Title: Sus scrofa RIOK1 – Serine/threonine-protein kinase RIO1

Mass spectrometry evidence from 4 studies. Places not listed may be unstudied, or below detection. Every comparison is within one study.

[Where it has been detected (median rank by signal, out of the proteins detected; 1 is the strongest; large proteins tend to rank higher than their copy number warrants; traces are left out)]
- pancreatic ductal organoids: rank 3200 of 8300 (1 study)
- pancreas: rank 3800 of 6500 (2 studies, 3700 to 3800)
- anterior pituitary cells: rank 3800 of 6400 (1 study)